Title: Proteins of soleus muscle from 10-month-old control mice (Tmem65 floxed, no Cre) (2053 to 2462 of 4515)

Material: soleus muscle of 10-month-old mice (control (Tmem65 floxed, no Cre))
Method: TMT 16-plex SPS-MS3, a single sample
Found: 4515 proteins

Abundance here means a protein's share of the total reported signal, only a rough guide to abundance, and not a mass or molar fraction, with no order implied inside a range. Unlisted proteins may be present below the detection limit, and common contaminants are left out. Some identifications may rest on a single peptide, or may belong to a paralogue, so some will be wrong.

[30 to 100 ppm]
Acss2
Adar
Adcy4
Adcy6
Akt2
Aldh18a1
Aldh5a1
Ambp
Ank2
Anp32e
Ap2a1
Apoa2
Apob
Arf6
Arl3
Arpc1b
Arpc5
Atl2
Atp1b3
Atp6v1e1
Atp6v1h
Atxn10
Atxn2
Atxn2l
Aup1
Baz1b
Bpifa3
Ca4
Card9
Cc2d1a
Ccdc57
Ccnt1
Cd200
Cd99
Cdk5rap3
CEFIP
Cer1
Cfd
Chad
Chpt1
Cirbp
Ckap4
Clptm1
Cnn2
Coa3
Col11a2
Col9a1
Copg2
Cotl1
Cox19
Cox7a2l
Cr1l
Crbn
Ctsz
Cwc15
Cyth1
Dcun1d2
Ddost
Ddx10
Ddx41
Derl1
Dhrs7b
Dnajc5
Eif2s3x
Emc1
Emc3
Eps15l1
F2
Fabp5
Fdx2
Fgf1
Fkbp8
Flot1
Fmo2
Fpr1
Fsd1l
Fxn
Gfm2
Gigyf2
Gmppb
Gnpat
Gnpda1
Gripap1
Grk3
Gvin1
Hacd3
Hcfc1
Hdgfl2
Hdhd5
Hmbs
Hmgb2
Hnrnpll
Hpcal1
Igbp1
Inhca
Inka2
Inmt
Inpp1
Irf3
Irgm1
Isca2
Isoc1
Itsn2
Kat6a
Larp1
Lbr
Ldhd
Lpp
Lrrc57
Luc7l2
Manf
Map1a
Mapk10
Mapk3
Mesd
Mfap2
Mfn2
Mia3
Mkrn2
Mob4
Mon1a
Mphosph10
Mrpl1
Mrpl21
Mrpl24
Mrpl39
Mrpl42
Mrpl48
Mrpl53
Mrps28
Mrps7
Mrrf
Mthfd1l
Mthfd2
Mug2
Myl4
Myo1b
Naprt
Nav3
Ncor1
Ndufaf7
Ndufv3
Neu2
Nit1
Nop56
Npc2
Nsl1
Nudt7
Nudt9
Odr4
Pak2
Palmd
Parva
Pcbd2
Pcbp2
Pcm1
Pcyt1a
Pdia6
Pelo
Pgghg
Phf21b
Pkn1
Plcd1
Plk5
Ppp1r16a
Ppp2r5c
Ppp3ca
Ppt1
Prr33
Psme3ip1
Psph
Ptbp2
Ptma
Ptrh2
Qki
Rab1b
Rab5a
Rabepk
Rala
Ranbp3
Rdh14
Rmc1
Rnf14
Rpl37a
Rps26
Rps6kb2
Ruvbl2
Rxfp1
Saraf
Scamp3
Scel
Scn10a
Scn4b
Sec23ip
Selenof
Septin11
Serpina1d
Serpina3n
Sf3a3
Sf3b1
Sgta
Shmt1
Shroom2
Sik3
Slc22a8
Slc39a7
Slc41a1
Slc44a2
Smad6
Smpd2
Snrnp35
Snx6
Sord
Sp5
Spag7
Sra1
Srp9
Srsf2
Sry
Sspn
Ssr3
Stard7
Ston2
Stx4
Styxl2
Surf6
Synj2bp
Syt12
Szrd1
Taco1
Tbc1d2b
Tbcc
Tbrg4
Tesk2
Tfdp2
Thbd
Timm8a1
Timm8b
Tma7
Tmem182
Tnfaip8l2
Tns2
Tomm22
Tra2b
Trcg1
Tsn
Tubb6
Twnk
Ubxn4
Unc13b
Uros
Usp13
Usp43
Vasn
Vit
Vps25
Wdr77
Yme1l1
Zhx3
Zp2

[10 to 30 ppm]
Aak1
Abcb8
Abhd14b
Abl1
Acot9
Acsf3
Actl6a
Actr10
Adck1
Add3
Aimp2
Ankfy1
Ankle2
Ap3d1
Appl2
Atg2b
Aven
Bub3
C1qtnf9
C2cd3
Cc2d1b
Ccdc120
Cd300lg
Cd44
Cd47
Cmc1
Cmpk2
Cog2
Commd9
Cope
Coro1a
Cspg4
Cttnbp2nl
Cyp27b1
Dcaf8
Dctn4
Ddx3x
Dhrs7
Dkc1
Dpep1
Dpp9
Drg2
E9QMW4, Uncharacterized protein C16orf96 homolog
Ecm1
Eef1e1
Efhd2
Elac2
Emc7
Emd
Eno2
Fahd2a
Fhod1
Fnta
Fsd1
Galk1
Gapvd1
Ggct
Gorasp2
Grid2
Gstt1
Hars2
Herc4
Iqsec2
Itpr1
Kdm1b
Klhl25
Lima1
Ltbp4
Marchf5
Mindy1
Mlf1
Mlf2
Mlip
Mrpl3
Mrpl41
Mrpl45
Mrpl46
Mrpl49
Mrps12
Mrps24
Mtif2
Mtor
Mybbp1a
Naa25
Nat14
Nfic
Nlrc3
Nrxn1
Nt5c
Nup54
Nup98
Otud6b
Pacc1
Parp3
Pcnp
Phldb1
Plek2
Pnpla2
Ppcs
Ppm1f
Ppp1ca
Prdx4
Prmt5
Ptpn1
Q91V76, Ester hydrolase C11orf54 homolog
Rabggtb
Rae1
Romo1
Rpl10
Rps28
Rsl1d1
Rwdd1
Sco1
Scrn2
Sdf2
Sec16a
Sec62
Sec63
Serping1
Slc25a22
Slc25a31
Slc3a2
Smtn
Snrpa
Snx27
Spata24
Specc1
Sulf1
Syap1
Syne2
Syt5
Taf3
Tbc1d14
Tbc1d4
Tcea1
Tefm
Tmed10
Tmed2
Tnpo2
Tpd52
Trip4
Tsks
Uaca
Uba52
Ubr1
Urod
Use1
Wnk1
Zcchc4
Zdbf2